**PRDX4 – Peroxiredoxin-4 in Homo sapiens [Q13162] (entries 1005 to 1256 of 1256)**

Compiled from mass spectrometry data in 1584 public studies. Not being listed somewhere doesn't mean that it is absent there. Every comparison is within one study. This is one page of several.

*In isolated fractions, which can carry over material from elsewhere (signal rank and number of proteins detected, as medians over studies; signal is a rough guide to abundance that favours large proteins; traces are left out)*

* aorta, whole extract — rank 440 of 2000 (1 study)
* PC-3 cells, membranes — rank 670 of 4600 (1 study)
* breast cancer cell lines, culture medium — rank 380 of 1500 (1 study)
* HBEC34-KT cells, culture medium — rank 720 of 5000 (1 study)
* H2228 cells, culture medium — rank 370 of 1300 (1 study)
* engineered vascular tissue, ECM-enriched extract (guanidine) — rank 910 of 7800 (1 study)
* bone marrow mesenchymal stromal cells, culture medium — rank 450 of 1900 (1 study)
* SH-SY5Y cells, cell surface — rank 500 of 2300 (1 study)
* HIPEC cells, extracellular vesicles — rank 500 of 2200 (1 study)
* aorta, anion exchange late peak — rank 440 of 1700 (1 study)
* HCT116 cells, extracellular vesicles — rank 460 of 1800 (1 study)
* spinal cord, synaptoneurosomes — rank 800 of 5500 (1 study)
* BV-173 cells, cell surface — rank 540 of 2500 (1 study)
* RL95-2 cells, extracellular vesicles — rank 420 of 1400 (1 study)
* fibroblasts, organelles — rank 900 of 6700 (1 study)
* keratinocytes, culture medium — rank 450 of 1600 (1 study)
* PLB-985 cells, extracellular vesicles (Homo sapiens with Aspergillus fumigatus) — rank 430 of 1500 (1 study)
* MCF-7 cells, extracellular vesicles — rank 490 of 2000 (1 study)
* HEK293T cells, mitochondria — rank 590 of 2800 (3 studies, 48 to 670)
* ARPE-19 cells, early endosomes — rank 570 of 2600 (1 study)
* JEG-3 cells, extracellular vesicles (Homo sapiens with Zika virus) — rank 460 of 1600 (1 study)
* COLO 205 cells, culture medium — rank 540 of 2200 (1 study)
* fibroblasts, organelles (Homo sapiens with Murine respirovirus) — rank 940 of 6700 (1 study)
* HIPEC cells, extracellular vesicles (Homo sapiens with Human betaherpesvirus 5) — rank 550 of 2300 (1 study)
* cancer-associated fibroblasts, culture medium — rank 740 of 4100 (1 study)
* HEK293T cells, culture medium — rank 460 of 1600 (1 study)
* SK-N-AS cells, plasma membrane — rank 770 of 4400 (1 study)
* 3D bone model, culture medium — rank 560 of 2300 (1 study)
* HUVEC, culture medium — rank 660 of 3100 (1 study)
* NBL-S cells, plasma membrane — rank 830 of 4800 (1 study)
* trophectoderm stem cells, nanovesicles — rank 540 of 2100 (1 study)
* stomach, ultrafiltrate below 10 kDa — rank 490 of 1700 (1 study)
* myotubes, culture medium — rank 600 of 2500 (1 study)
* brain microvascular endothelial cells, culture medium — rank 500 of 1700 (1 study)
* BxPC-3 cells, culture medium — rank 620 of 2600 (1 study)
* lung cancer cell lines, culture medium — rank 800 of 4100 (1 study)
* HNSCC cell lines, culture medium — rank 690 of 3000 (1 study)
* HEK293F cells, cytosol — rank 680 of 2900 (1 study)
* K562 cells, lysosomal insoluble fraction — rank 770 of 3600 (1 study)
* fibroblasts, nucleus (Homo sapiens with Murine respirovirus) — rank 1000 of 6600 (1 study)
* colorectal cancer cell lines, culture medium — rank 840 of 4100 (1 study)
* IMR-90 cells, insoluble fraction — rank 1100 of 7300 (1 study)
* stem cells from human exfoliated deciduous teeth, culture medium — rank 620 of 2100 (1 study)
* 16HBE14o- cells, microvesicles — rank 830 of 3800 (1 study)
* glomerulus, cellular fraction — rank 650 of 2300 (1 study)
* kidney organoids, extracellular matrix — rank 820 of 3500 (1 study)
* pancreatic cancer cell lines, culture medium — rank 910 of 4100 (1 study)
* HEK293T cells, extracellular vesicles — rank 830 of 3400 (2 studies, 680 to 970)
* ARPE-19 cells, late endosomes — rank 700 of 2400 (1 study)
* PANC-1 cells, culture medium — rank 770 of 2800 (1 study)
* K562 cells, NP-40-soluble fraction — rank 1100 of 5400 (1 study)
* HEK293 cells, nucleoplasm — rank 930 of 4000 (1 study)
* fibroblasts, nucleus — rank 1200 of 6600 (1 study)
* fibroblasts, cytosol — rank 1300 of 6100 (1 study)
* angular gyrus, sarkosyl-insoluble fraction — rank 1400 of 7500 (1 study)
* fibroblasts, cytosol (Homo sapiens with Murine respirovirus) — rank 1300 of 5900 (1 study)
* colorectal cancer organoids, culture medium — rank 1100 of 3700 (1 study)
* iPSC-derived astrocytes, extracellular vesicles (Homo sapiens with JC polyomavirus) — rank 1100 of 3600 (1 study)
* iPSC-derived cardiac fibroblast matrix, decellularized extracellular matrix — rank 1500 of 5700 (1 study)
* HEK293F cells, nucleus — rank 1400 of 5100 (1 study)
* Huh7 cells, cytoplasm — rank 1600 of 5700 (1 study)

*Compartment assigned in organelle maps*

* endoplasmic reticulum — MRC-5 cells, fibroblasts, HFFF2 cells, U2OS cells, liver, HEK293 cells, SGBS adipocytes, THP-1 cells, iNeurons, A549 cells

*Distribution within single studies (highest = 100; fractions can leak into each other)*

* HBMEC/ciB cells crude membranes 100, hCMEC/D3 cells crude membranes 77, HBMEC/ciB cells plasma membrane 64, hCMEC/D3 cells plasma membrane 49
* HCC1569 cells 100, BT-549 cells 88, SK-BR-3 cells 69, HCC70 cells 66, down to HCC1187 cells 42
* MDA-MB-157 cells 100, SUM149PT cells 76, CAL-51 cells 75, T47D cells 75, down to BT-20 cells 53
* BT-549 cells 100, HCC2157 cells 74, MDA-MB-231 cells 67, MDA-MB-468 cells 65, down to HCC1599 cells 54
* hepatocytes 100, hepatic stellate cells 27, Kupffer cells 27, liver sinusoidal endothelial cells 21
* RKO cells 100, induced pluripotent stem cells 46, HT-29 cells 34
* Caki-2 cells 100, ECRF24 cells 96, Caki-1 cells 48, A-498 cells 41, down to ACHN cells 38
* TOM-1 cells cell surface 100, SUP-B15 cells cell surface 91, BV-173 cells cell surface 35, SEM cells cell surface 12, down to BEL-1 cells cell surface 2
* HL-60 cells 100, U-937 cells 62, Kasumi-1 cells 60, NB4 cells 55, down to OCI-AML3 cells 15
* RPMI-7951 cells 100, SH-4 cells 86, SK-MEL-3 cells 80, SK-MEL-1 cells 45, down to G-361 cells 32
* TANOUE cells 100, ALL-PO cells 68, Kasumi-10 cells 60, 697 cells 58, down to PF-382 cells 36
* TT cells 100, KYSE-270 cells 48, SU.86.86 cells 41, COR-L24 cells 18
* mature scar 100, fibroblastic foci 60, lung alveoli 43
* HEK293T cells 100, SK-N-AS cells 69, CAL-33 cells 42, Jurkat cells 28
* SNU-182 cells 100, PLC/PRF/5 cells 57, SNU-387 cells 30, Huh7 cells 25, down to HuH-1 cells 5
* NCI-H1975 cells 100, NCI-H2030 cells 61, SK-MEL-2 cells 61, K562 cells 54, down to Jurkat cells 18
* Panc 10.05 cells 100, MIA PaCa-2 cells 92, SW1990 cells 70, HPAC cells 69, down to AsPC-1 cells 41
* SNU-182 cells 100, PLC/PRF/5 cells 57, SNU-387 cells 31, Huh7 cells 25, down to HuH-1 cells 5
* NCI-H1437 cells culture medium 100, NCI-H1975 cells culture medium 39, NCI-H23 cells culture medium 34
* OVSAHO cells 100, IGROV1 cells 93, JHOC-5 cells 83, ES-2 cells 82, down to NIH:OVCAR-3 cells 29
* fractions of neural stem cells: cytosol 100, whole 88, nucleus 40
* fractions of DiFi cells: non-vesicular fraction 100, heavy extracellular vesicles 61, extracellular vesicles 15
* BT-549 cells 100, MCF10A cells 51, MDA-MB-231 cells 48
* fractions of HEK293T cells: REEP5-positive ER membrane vesicles 100, microsomes 21, whole 13
* fractions of HEK293T cells: SEC61b-positive ER membrane vesicles 100, microsomes 29, whole 11
* fractions of aorta: anion exchange early peak 100, anion exchange late peak 37, whole extract 23
* fractions of MDA-MB-231 cells: motile vesicles 100, large extracellular vesicles 49, blebbisomes 33, small extracellular vesicles 3

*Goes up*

* 6 Gy irradiation (48 h) vs untreated, in PBRM1 knockout cells, in human 1BR3-hTERT immortalized fibroblasts: 1.5x (n=2)
* thalidomide-degrader-resistant vs parental, in human A1847 ovarian cancer cells: 1.5x (n=4)
* actinomycin D + nutlin-3a vs untreated, in human A549 lung carcinoma cells (lysate): 2.1x (n=3)
* doxycycline-induced EWSR1-FLI1 knockdown vs untreated, in human A673 Ewing sarcoma cells with doxycycline-inducible EWSR1-FLI1 shRNA: 1.6x (n=3)
* term vs second trimester gestation, in extracellular vesicles isolated from human amniotic fluid: 5.2x (n=6)
* Crohn's disease affected area vs control, in ascending colon biopsies from pediatric patients: 2.1x (n=32)
* ulcerative colitis affected area vs control, in ascending colon biopsies from pediatric patients: 2.4x (n=30)
* Crohn's disease affected area vs non-affected area, in ascending colon biopsies from pediatric patients: 1.6x (n=32)
* EBV infection (14 days) vs uninfected, in primary B cells isolated from human peripheral blood and cultured: 1.4x (n=3)
* EBV infection (28 days) vs uninfected, in primary B cells isolated from human peripheral blood and cultured: 1.5x (n=3)
* ARDS vs healthy control, in sorted CD14++CD16- classical blood monocytes of adults: 9.2x (n=4)
* 50 µM morphine (24 h) vs untreated, in extracellular vesicles released by primary human brain microvascular endothelial cells grown in culture: 1.7x (n=3)
* 100 µM morphine (24 h) vs untreated, in extracellular vesicles released by primary human brain microvascular endothelial cells grown in culture: 1.8x (n=3)
* BT-549 triple-negative breast cancer cells vs non-tumorigenic MCF-10A cells, in human BT-549 breast cancer cells vs human MCF-10A breast epithelial cells: 2x (n=9)
* STBD1 siRNA knockdown vs control siRNA, in human clear cell renal cell carcinoma (ccRCC) cell line cells: 1.5x (n=3)
* 96 h after BCR stimulation vs before stimulation, in primary chronic lymphocytic leukemia B cells from peripheral blood of patients, cultured ex vivo: 1.8x (n=6)
* Plasmax vs EMEM culture medium, in human CRL-1620 brain cancer cells: 1.6x (n=3)
* covalent PIN1 inhibitor CL41 vs DMSO, in cultured human cells: 1.4x (n=2)
* Torin plus ATR inhibitor vs Torin alone, in cultured human cells (FamC set): 1.4x (n=4)
* 3D bioreactor vs 2D plate culture, exomeres, in conditioned medium of human DiFi colorectal cancer cells: 3.3x (n=3)
* 3D bioreactor vs 2D plate culture, supermeres, in conditioned medium of human DiFi colorectal cancer cells: 3.3x (n=3)
* Barrett's esophagus vs normal esophagus, in esophageal biopsies from humans: 5.3x (n=5)
* HSV-1 infection 48 h vs 0 h, in human gingival fibroblasts cultured in vitro: 1.6x (n=3)
* HSV-1 infection 72 h vs 0 h, in human gingival fibroblasts cultured in vitro: 1.5x (n=3)
* Httex1 72Q vs Httex1 16Q, in urea-soluble insoluble fraction of human HEK293 cells transfected with huntingtin exon 1 constructs: 2.5x (n=3)
* 14 days on 2D polystyrene vs day 0, in CD34-positive hematopoietic stem cells from mobilized peripheral blood of healthy donors, expanded in vitro: 1.6x (n=4)
* 14 days on 3D PDMS scaffolds vs day 0, in CD34-positive hematopoietic stem cells from mobilized peripheral blood of healthy donors, expanded in vitro: 1.6x (n=4)
* day 12 of hepatogenic differentiation vs day 0 undifferentiated, in human induced pluripotent stem cells undergoing hepatogenic differentiation: 2.1x (n=4)
* day 12 of HC3X differentiation vs day 0 undifferentiated, in human induced pluripotent stem cells undergoing hepatogenic differentiation: 3.4x (n=4)
* day 20 of HC3X differentiation vs day 0 undifferentiated, in human induced pluripotent stem cells undergoing hepatogenic differentiation: 2.3x (n=4)
* 25 µM mitragynine (24 h) vs DMSO vehicle, in human HT-29 colorectal adenocarcinoma cells: 2.1x (n=5)
* 50 µM mitragynine (24 h) vs DMSO vehicle, in human HT-29 colorectal adenocarcinoma cells: 1.8x (n=5)
* ionizing radiation-induced senescence vs proliferating cells, in human hTERT RPE-1 retinal pigment epithelial cells: 1.5x (n=4)
* ulcer edge vs paired non-involved tissue, in ileal biopsies from patients with Crohn's disease: 1.6x (n=8)
* replicative senescent vs proliferative, in NP-40-insoluble fraction of human IMR90 lung fibroblasts: 1.6x (n=4)
* replicative senescent vs proliferative, both ATP-supplemented, in NP-40-insoluble fraction of human IMR90 lung fibroblasts: 1.9x (n=4)
* day 1 vs day 0 of neuronal differentiation, in H9 human embryonic stem cells differentiating into induced neurons by NGN2 induction: 2.3x (n=2)
* day 2 vs day 0 of neuronal differentiation, in H9 human embryonic stem cells differentiating into induced neurons by NGN2 induction: 2.9x (n=2)
* day 4 vs day 0 of neuronal differentiation, in H9 human embryonic stem cells differentiating into induced neurons by NGN2 induction: 2.7x (n=2)
* day 6 vs day 0 of neuronal differentiation, in H9 human embryonic stem cells differentiating into induced neurons by NGN2 induction: 2.6x (n=2)
* day 12 vs day 0 of neuronal differentiation, in H9 human embryonic stem cells differentiating into induced neurons by NGN2 induction: 2.9x (n=2)
* ATG12 knockout vs wild type, in human H9 embryonic stem cell-derived induced neurons at day 20 of differentiation: 1.4x (n=4)
* aneurysm tissue without thrombus vs control aorta, in infrarenal abdominal aorta tissue from human adults: 2.3x (n=5)
* Crohn's disease vs healthy control, in intestinal biopsies (ileum or colon) from newly diagnosed, treatment-naive patients and healthy controls: 1.6x (n=67)
* JC polyomavirus infection (day 14) vs mock infection, in small extracellular vesicles from the supernatant of human iPSC-derived astrocytes: 1.7x (n=4)
* day 5 vs day 0 of doxycycline-induced NGN3 differentiation, in human NGN3-inducible iPSC-derived neurons (NGN3m line) differentiated in culture: 1.9x (n=3)
* day 11 of differentiation vs day 0 iPSCs, in human Ff-I01 iPSCs differentiated into hepatocyte-like cells in 2D culture: 2x (n=3)
* day 13 of differentiation vs day 0 iPSCs, in human Ff-I01 iPSCs differentiated into hepatocyte-like cells in 2D culture: 3x (n=3)
* day 17 of differentiation vs day 0 iPSCs, in human Ff-I01 iPSCs differentiated into hepatocyte-like cells in 2D culture: 7.3x (n=2)
* day 21 of differentiation vs day 0 iPSCs, in human Ff-I01 iPSCs differentiated into hepatocyte-like cells in 2D culture: 6.2x (n=3)
* heat shock (0 h recovery) vs mock shock, in NP-40-soluble proteins of human K562 cells: 1.3x (n=3)
* LNCaP prostate cancer cells vs benign RWPE-1 cells, both in MEM, in human LNCaP prostate cancer cells vs human RWPE-1 benign prostate epithelial cells: 1.7x (n=3)
* compound T (48 h) vs DMSO, in human LNCaP cells: 1.6x (n=3)
* idiopathic pulmonary fibrosis vs control, in lung tissue biopsies from adult patients: 2.4x (n=11)
* lung adenocarcinoma vs matched adjacent normal lung, in surgically resected lung tissue from lung adenocarcinoma patients: 1.8x (n=22)
* lung tumor vs normal tumor-adjacent tissue, in lung tissue of non-small cell lung cancer patients: 2x (n=25)
* fibrotic honeycomb airways vs non-fibrotic control airways, in airway cells laser-microdissected from human lung tissue sections: 1.5x (n=6)
* M1 macrophages vs monocytes, in monocyte-derived myeloid cells from healthy human blood donors vs monocytes from healthy human blood donors: 1.8x (n=3)
* palbociclib (7 days) vs DMSO, serum-free medium for the last 24 h, in human MDA-MB-231 breast cancer cells: 1.4x (n=3)
* palbociclib (7 days) vs DMSO, in serum-free culture medium of human MDA-MB-231 breast cancer cells: 1.3x (n=3)
* JWJ-01-306 (5 days) vs DMSO, in human pancreatic ductal adenocarcinoma cells: 1.6x (n=3)
* crenolanib vs PDGFB, in conditioned medium of human pancreatic stellate cells: 1.7x (n=3)
* compound T (48 h) vs DMSO, in human PC3 cells: 1.5x (n=3)
* cisplatin-induced drug-resistant cells vs parental, in single human PC3 prostate cancer cells: 1.6x (n=72)
* 10 µM TBBPA vs DMSO (8 days), in in vitro differentiated human SGBS adipocytes: 1.6x (n=4)
* 50 nM IMP1088 for 18 h vs DMSO, in membrane protein fraction (Triton X-114 detergent phase) of human SHEP21N neuroblastoma cells: 2x (n=3)
* differentiation for 10 days vs undifferentiated, wild type, in human SH-SY5Y neuroblastoma cells: 1.7x (n=3)
* keloid scar vs adjacent normal skin, in normal skin tissue adjacent to keloid scars from patients: 3.6x (n=6)
* abrocitinib 4 weeks vs before treatment, lesional skin, in skin tape strips from adults with moderate-to-severe atopic dermatitis, abrocitinib arm: 2.1x (n=11)
* DOT1L inhibitor plus EZH2 inhibitor vs DMSO, in human SU-DHL-6 diffuse large B cell lymphoma cells: 1.6x (n=4)
* FB23-2 (8 µM, 24 h) vs DMSO, in patient-derived SU-DIPGXIII diffuse midline glioma cells: 1.9x (n=3)
* postoperative leakage vs no leakage, day 1 after surgery, in postoperative abdominal drain fluid from patients after pancreatic surgery: 4.2x (n=14)
* chronic vs acute stimulation at day 8, in in vitro stimulated primary human T cells: 2.7x (n=3)
* DON vs untreated, in human U937 promonocytic cells: 1.3x (n=3)

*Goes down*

* TGS1 knockdown vs control shRNA, in human acute myeloid leukaemia cells: 2.3x (n=3)
* strain S421 supernatant (dilution b) vs BHI medium control, in culture medium of differentiated human Caco-2 cells: 2.2x (n=4)
* day 43 vs day 0 of differentiation, in human cerebral organoids derived from stem cells: 1.4x (n=4)
* day 70 vs day 0 of differentiation, in human cerebral organoids derived from stem cells: 1.6x (n=4)
* day 120 vs day 0 of differentiation, in human cerebral organoids derived from stem cells: 1.6x (n=4)
* Torin vs DMSO, in cultured human cells (FamC set): 1.4x (n=4)
* 30 days of differentiation vs undifferentiated stem cells, in human neocortex-derived neuroepithelial stem cell cultures: 1.7x (n=3)
* 90 days of differentiation vs undifferentiated stem cells, in human neocortex-derived neuroepithelial stem cell cultures: 1.7x (n=3)
* menadione vs untreated, in human DU145 prostate cancer cells: 1.8x (n=4)
* neoplastic parenchyma vs histologically healthy acinar parenchyma, in microdissected parenchymal regions of pancreas from pancreatic ductal adenocarcinoma patients: 3.7x (n=9)
* UVA irradiation (24 h) vs unirradiated, in human HaCaT keratinocyte cell line: 1.7x (n=5)
* gefitinib-resistant HCC827/GR vs parental HCC827, in human HCC827 lung adenocarcinoma cells: 1.5x (n=3)
* HNF4A DNA-binding domain deletion vs wild type, at day 16, in immature hepatocytes (day 16 of differentiation) derived from human embryonic stem cells: 2.2x (n=4)
* ATRA (10 µM, 72 h) vs no ATRA, wild type, in human HL-60 cells: 2x (n=2)
* PSTK knockout vs wild type, in human HT-1080 cells: 1.6x (n=5)
* 5 uM alpha-amanitin (24 h) vs DMSO control, in secretome (conditioned medium) of human Huh-7 cells: 1.3x (n=2)
* Ngn2-induced neurons (18 days) vs hiPSCs, in human hiPSC-derived Ngn2-induced neurons vs human hiPSCs: 2.2x (n=2)
* day 40 neurons vs undifferentiated iPSCs, in human iPSC-derived NGN2-induced glial-free excitatory neurons (igNeurons) differentiated from iPSCs: 1.9x (n=3)
* day 7 of neuronal induction vs undifferentiated iPSCs, in human iPSC-derived cells carrying doxycycline-inducible NGN2, cultured feeder-free: 1.7x (n=3)
* iPSC 201B7 vs parental dermal fibroblasts, in human induced pluripotent stem cells 201B7 vs human dermal fibroblasts HDF1388 in culture: 2.2x (n=3)
* day 10 of neuronal differentiation vs undifferentiated iPSCs, in human KOLF2.1J iPSCs differentiated into neurons in culture: 1.8x (n=5)
* day 14 of neuronal differentiation vs undifferentiated iPSCs, in human KOLF2.1J iPSCs differentiated into neurons in culture: 2.6x (n=5)
* day 21 of neuronal differentiation vs undifferentiated iPSCs, in human KOLF2.1J iPSCs differentiated into neurons in culture: 1.7x (n=5)
* hepatocellular carcinoma tumor vs adjacent non-tumor tissue, in liver tissue from patients with hepatocellular carcinoma: 2.6x (n=124)
* hepatocellular carcinoma tumor vs matched adjacent non-tumor tissue, in liver tissue of hepatocellular carcinoma patients: 2.1x (n=8)
* CL1-5 cell line vs CL1-0 cell line, in membrane proteins from human lung adenocarcinoma cell lines: 2.2x (n=3)
* acinar cell carcinoma vs normal, in formalin-fixed paraffin-embedded pancreas tissue from people: 2.7x (n=9)
* pancreatoblastoma vs normal, in formalin-fixed paraffin-embedded pancreas tissue from people: 5.7x (n=9)
* pancreatic ductal adenocarcinoma vs normal, in formalin-fixed paraffin-embedded pancreas tissue from people: 11x (n=9)
* pancreatoblastoma vs acinar cell carcinoma, in formalin-fixed paraffin-embedded pancreas tissue from people: 2x (n=10)
* 12 h after enzymatic dissociation vs undissociated monolayer, in human induced pluripotent stem cell-derived retinal pigment epithelium monolayers: 1.5x (n=3)
* 48 h after enzymatic dissociation vs undissociated monolayer, in human induced pluripotent stem cell-derived retinal pigment epithelium monolayers: 1.9x (n=3)
* retinoic acid (7 days) vs vehicle, in human SH-SY5Y neuroblastoma cells: 1.5x (n=3)
* differentiated vs undifferentiated, wild type, in human SH-SY5Y neuroblastoma cells: 1.6x (n=3)
* psoriatic lesional skin vs healthy skin, in skin biopsies of human volunteers and psoriasis patients: 1.9x (n=5)
* periprosthetic joint infection vs non-infectious arthroplasty failure, in sonicate fluid from arthroplasty components removed at revision surgery from people: 2.7x (n=24)
* TNF plus cycloheximide (24 h) vs before treatment, in culture supernatant of human THP-1 cells: 2.3x (n=4)
* 2% DMSO vs N2B27 medium without DMSO, in human naive pluripotent stem cells differentiated in 2D culture toward trophectoderm: 2.1x
* temozolomide for 6 days vs untreated, in human U251 glioblastoma cells under continuous temozolomide treatment: 1.7x (n=5)
* H2O2 (20 min) vs untreated, in chromatin fraction of human U2OS cells: 2.4x (n=4)
* H2O2 (60 min) vs untreated, in chromatin fraction of human U2OS cells: 1.7x (n=4)
* TA shRNA knockdown vs wild type (10 days), in human WaGa Merkel cell carcinoma cells: 2.1x (n=3)

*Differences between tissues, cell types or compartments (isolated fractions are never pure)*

* late vs early endosomes, infected without amphotericin B, in Homo sapiens A549 cells: 1.8x higher (n=3)
* anion exchange early peak vs protein extract, in guanidine-HCl extracts of thoracic aortic aneurysm tissue from patients: 3.7x higher (n=3)
* anion exchange late peak vs early peak, in guanidine-HCl extracts of thoracic aortic aneurysm tissue from patients: 2.4x lower (n=3)
* density fraction 4 (endo-lysosomal-enriched EVs) vs fraction 1 (plasma membrane-enriched EVs), in extracellular vesicles isolated by density gradient from postmortem brain tissue of individuals with Alzheimer's disease: 1.8x higher (n=8)
* density fraction 7 (mitochondria-enriched EVs) vs fraction 4 (endo-lysosomal-enriched EVs), in extracellular vesicles isolated by density gradient from postmortem brain tissue of individuals with Alzheimer's disease: 1.8x higher (n=8)
* isolated cerebral vessels vs bulk cortical tissue, in cortical brain tissue of healthy adult humans: 2.7x higher (n=4)
* DCX-YFP high vs DCX-YFP negative cells, time point 1, in FACS-sorted cells from human cerebral organoids carrying a DCX-YFP reporter: 2x lower (n=3)
* cortical plate vs ventricular zone, in microdissected layers of human developing neocortex: 2.1x lower (n=4, technical repeats)
* nucleus vs cytoplasm in mock-infected cells, in Homo sapiens cultured cells: 4.3x lower (n=4)
* exomeres vs extracellular vesicle pellet, 2D culture, in conditioned medium of human DiFi colorectal cancer cells: 6.6x higher (n=3)
* supermeres vs extracellular vesicle pellet, 2D culture, in conditioned medium of human DiFi colorectal cancer cells: 3.1x higher (n=3)
* exomeres vs extracellular vesicle pellet, 3D culture, in conditioned medium of human DiFi colorectal cancer cells: 3.4x higher (n=3)
* heavy EVs vs small EVs, in conditioned medium of human DiFi colorectal cancer cells grown in a 3D hollow-fiber bioreactor: 8.1x higher (n=4)
* non-vesicular fraction vs small EVs, in conditioned medium of human DiFi colorectal cancer cells grown in a 3D hollow-fiber bioreactor: 5.2x higher (n=4)
* fibroblasts vs embryonic stem cells, in Homo sapiens: 1.7x higher (n=3)
* nuclear vs cytoplasmic fraction, mock-infected, in Homo sapiens foreskin fibroblasts: 9.2x lower (n=3)
* plasma membrane vs crude membrane in HBMEC/ciB cells, in Homo sapiens HBMEC/ciB cells: 1.5x lower (n=3)
* plasma membrane vs crude membrane in hCMEC/D3 cells, in Homo sapiens hCMEC/D3 cells: 1.6x lower (n=3)
* immortalized HCMEC/D3 cells vs primary HBMVEC, in Homo sapiens: 2x lower (n=3)
* nuclear fraction vs cytoplasmic fraction, in Homo sapiens HEK293F cells: 5.8x lower (n=4)
* microsomes vs cell lysate, in human HEK293T cells expressing cleavable epitope-tagged REEP5: 1.6x higher (n=3)
* microsomes vs cell lysate, in human HEK293T cells expressing cleavable epitope-tagged SEC61b: 2.4x higher (n=3)
* hepatic stellate cells vs hepatocytes, in Homo sapiens: 2.9x lower (n=3)
* HepG2 cells vs PH5CH hepatocytes, in Homo sapiens: 1.7x higher (n=3)
* HLE cells vs PH5CH hepatocytes, in Homo sapiens: 2x higher (n=3)
* HT-29 cells vs iPSCs, in Homo sapiens: 1.3x lower (n=3)
* 100,000 g pellet vs 10,000 g pellet, in extracellular vesicles from conditioned medium of human Jurkat cells: 6.9x lower (n=3)
* KURAMOCHI vs OVSAHO cells, in Homo sapiens: 1.9x lower (n=6)
* KURAMOCHI vs NIHOVCAR3 cells, in Homo sapiens: 1.6x higher (n=6)
* liver sinusoidal endothelial cells vs hepatocytes, in Homo sapiens: 4.8x lower (n=3)
* low-density vs normal-density neutrophils, both from G-CSF-treated donors, in Homo sapiens: 3.2x higher (n=6)
* MoVes vs small EVs, in extracellular vesicles from human MDA-MB-231 breast cancer cells: 34x higher (n=3)
* monocytes vs CD8+ T cells, in Homo sapiens: 3x higher (n=4)
* nucleus vs whole cell input, in human neural stem cells: 2.1x lower (n=4)
* nucleus vs cytosol, in human neural stem cells: 2.3x lower (n=4)
* hSYN1::dTomato+ neurons vs SOX2::EGFP+ progenitors at day 40, in Homo sapiens: 1.6x lower (n=3)
* ductal organoids vs exocrine tissue, in Homo sapiens: 5.4x lower (n=2)
* islets vs exocrine tissue, non-pregnant, in Homo sapiens: 3.4x lower (n=6)
* PC3 vs 22RV1 cells, both vehicle controls in full medium, in Homo sapiens: 1.8x higher (n=2)
* RKO cells vs iPSCs, in Homo sapiens: 2.2x higher (n=3)
* SCC-25 cells vs HSC-6 cells, in Homo sapiens: 1.7x higher (n=3)
* subacromial bursa vs supraspinatus tendon, in Homo sapiens: 1.6x lower (n=7)
* small extracellular vesicles vs cell lysate, in human SW480 colorectal cancer cells: 3.1x lower (n=3)
* large extracellular vesicles vs cell lysate, in human SW480 colorectal cancer cells: 2.9x lower (n=3)
* small membrane-bound remnants vs cell lysate, in human SW480 colorectal cancer cells: 1.9x lower (n=3)
* large extracellular vesicles vs cell lysate, in human SW620 colorectal cancer cells: 5.1x lower (n=3)
* extruded nanovesicles vs whole cell lysate, in Homo sapiens trophectoderm stem cells: 2.2x lower (n=5)